# Peptidase C1A papain C-terminal domain-containing protein (CELE_F32H5.1) in Caenorhabditis elegans

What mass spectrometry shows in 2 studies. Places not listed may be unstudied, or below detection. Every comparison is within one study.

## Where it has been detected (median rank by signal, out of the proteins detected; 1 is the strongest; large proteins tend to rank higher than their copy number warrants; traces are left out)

- young adult | rank 2400 of 5400 (1 study)

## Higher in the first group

- UV-B (60 mJ/cm2, 6 h) vs mock treatment [whole L1 larvae of Caenorhabditis elegans (wild type N2)]: 1.9x (n=5)
- UV-B (60 mJ/cm2, 6 h) vs mock treatment [whole L1 larvae of Caenorhabditis elegans lin-52(n771) mutants]: 1.9x (n=5)

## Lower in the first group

- cisplatin (300 ug/ml, 6 h) vs untreated, in sek-1 mutants [1-day-old adult Caenorhabditis elegans sek-1 mutant worms]: 1.5x (n=4)